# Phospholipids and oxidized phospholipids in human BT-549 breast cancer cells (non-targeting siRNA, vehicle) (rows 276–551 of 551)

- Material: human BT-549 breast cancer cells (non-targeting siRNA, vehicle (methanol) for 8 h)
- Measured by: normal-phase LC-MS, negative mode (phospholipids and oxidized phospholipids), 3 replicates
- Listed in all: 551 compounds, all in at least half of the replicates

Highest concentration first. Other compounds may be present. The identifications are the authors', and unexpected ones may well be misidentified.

276. PC P-42:0 or PC O-42:1
277. BMP 38:7
278. PI 40:8
279. CL 74:4
280. PS 36:5
281. PG 36:3
282. PC O-42:8
283. PC 42:6;O2
284. PC P-34:3 or PC O-34:4
285. CL 72:9
286. CL 76:10
287. BMP 36:1
288. PS 40:0
289. PE 38:3;O
290. PE 40:7;O2
291. PC 38:3;O
292. BMP 42:7
293. PC 46:10
294. CL 64:4
295. PG 38:5
296. PS 44:3
297. CL 74:10
298. BMP 40:5
299. PE 42:9;O
300. PI 42:4
301. PS 44:9
302. PI 36:2;O
303. CL 76:7
304. PG 32:1
305. CL 64:2
306. PG 40:7
307. PE 38:6;O
308. CL 68:1
309. CL 70:8
310. PE 36:4;O
311. PG 38:4
312. PE O-38:1
313. PE 40:7;O
314. PC 38:4;O
315. PC 42:5;O2
316. PS 42:10
317. PE 38:5;O3
318. PC O-44:3
319. BMP 38:2
320. PC 34:3;O
321. PC P-28:0
322. PE 38:2;O
323. PE 40:4;O
324. PE 40:9
325. PI 34:4
326. PC P-34:4 or PC O-34:5
327. PE 40:5;O2
328. PI 38:7
329. CL 68:7
330. PC P-32:2
331. PE 32:3
332. PC O-44:2
333. PG 38:3
334. CL 66:3;O4
335. PG 32:0
336. BMP 34:3
337. PS 44:7
338. CL 76:11
339. PI 42:8
340. PC P-30:1
341. PS 34:4
342. BMP 36:4
343. PC 40:5;O
344. CL 70:4;O4
345. PS 38:7
346. CL 66:1
347. PS 36:2;O
348. CL 70:3;O4
349. CL 68:4;O4
350. PG 36:4
351. CL 76:6
352. PG 44:12
353. PE 34:3;O
354. PE O-36:1
355. PI 40:1
356. PG 40:6
357. BMP 40:4
358. BMP 44:9
359. CL 72:8;O4
360. PG 38:6
361. PC 40:4;O
362. PG 38:2
363. BMP 42:11
364. PC 44:6;O2
365. BMP 32:1
366. PE 36:5;O
367. PC 38:7;O2
368. PS 40:8;O3
369. PS 44:10
370. CL 70:5;O4
371. PG 42:10
372. CL 74:3
373. PC 44:5;O2
374. PG 32:2
375. CL 66:6
376. PG 34:3
377. PC 36:4;O
378. PS 32:2
379. BMP 38:8
380. PE 38:5;O2
381. PI 42:2
382. BMP 36:6
383. PE 34:5
384. PI 34:2;O
385. CL 62:1
386. PE 38:8
387. BMP 42:6
388. CL 72:9;O4
389. CL 62:3
390. CL 62:2
391. CL 74:9;O3
392. CL 72:7;O4
393. CL 74:8;O4
394. CL 64:1
395. CL 74:9;O4
396. CL 74:11
397. CL 70:8;O4
398. PE 38:6;O2
399. PI 36:6
400. PC 36:2;O
401. BMP 36:5
402. CL 72:10
403. PG 36:5
404. PC 36:5;O
405. PI 38:4;O2
406. PC P-32:3
407. PE 36:4;O2
408. PE 38:4;O2
409. PE 40:5;O3
410. CL 76:5
411. CL 66:4;O4
412. PC 42:4;O2
413. PG 30:0
414. CL 72:6;O4
415. CL 70:9
416. CL 72:5;O4
417. PS 40:4;O
418. CL 70:6;O4
419. PE 40:9;O2
420. PS 38:3;O
421. BMP 40:9
422. BMP 40:3
423. CL 76:12
424. CL 64:3;O4
425. CL 74:10;O4
426. CL 68:5;O4
427. PC 42:7;O
428. PG 40:8
429. PE 32:2;O
430. PG 40:5
431. CL 70:7;O4
432. PE 40:0
433. BMP 32:2
434. PE 38:7;O
435. CL 64:5
436. PE 38:8;O
437. PS 40:6;O
438. PE 42:9;O2
439. PG 38:7
440. CL 68:8
441. PE 36:5;O3
442. PE 40:8;O2
443. PS 38:2;O
444. CL 62:4
445. BMP 44:8
446. CL 74:7;O4
447. PC 40:3;O
448. PG 30:1
449. CL 74:11;O4
450. PS 38:4;O
451. PC P-36:6
452. PS 40:5;O
453. PI 34:5
454. BMP 46:12
455. PG 42:9
456. PE 40:3;O
457. BMP 34:4
458. PE 40:8;O
459. PG 40:4
460. CL 76:11;O4
461. PS 44:11
462. PS 40:9
463. CL 76:4
464. CL 76:10;O4
465. CL 72:10;O4
466. PS 42:0
467. PS 36:6
468. CL 74:10;O3
469. PG 42:8
470. BMP 42:5
471. BMP 40:7;O
472. PG 38:1
473. CL 66:7
474. PI 38:2;O
475. BMP 32:0
476. PE 38:6;O3
477. BMP 36:2;O
478. PI 40:9
479. PC 44:6;O
480. PG 38:2;O2
481. PE 34:4;O
482. PG 40:3
483. PE 42:10;O2
484. PC 42:3;O
485. PG 40:2
486. BMP 44:12;O
487. CL 76:10;O3
488. CL 70:9;O4
489. PG 42:7
490. CL 68:8;O4
491. PG 34:4
492. PI 38:8
493. CL 68:6;O4
494. BMP 46:11
495. CL 66:5;O4
496. BMP 44:7
497. BMP 42:4
498. PS 36:3;O
499. BMP 40:2
500. PE 36:3;O2
501. PG 36:6
502. CL 76:9;O4
503. PG 42:2
504. BMP 32:3
505. PC 42:4;O
506. CL 64:4;O4
507. PG 34:2;O
508. CL 64:6
509. CL 74:2
510. BMP 36:3;O
511. PG 32:3
512. CL 62:0
513. PG 42:6
514. CL 76:3
515. PG 42:1
516. BMP 38:4;O
517. PG 40:1
518. PG 44:10
519. CL 68:7;O4
520. PE 36:6;O
521. PS 40:3;O
522. BMP 42:10;O
523. BMP 42:9;O
524. BMP 44:11;O
525. CL 72:7;O2
526. PG 36:2;O
527. BMP 38:3;O
528. BMP 42:8;O
529. PG 40:4;O2
530. PS 40:2;O
531. CL 74:9;O2
532. PG 40:3;O2
533. BMP 46:8
534. PE 32:3;O
535. BMP 34:5
536. PG 44:2
537. PG 42:5
538. BMP 46:7
539. BMP 38:6;O
540. BMP 40:8;O
541. PS 38:6;O
542. BMP 38:5;O2
543. BMP 44:6
544. PS 42:5;O
545. BMP 40:10
546. BMP 48:4
547. BMP 46:10
548. PG 42:4
549. BMP 38:2;O
550. BMP 44:5
551. PG 38:8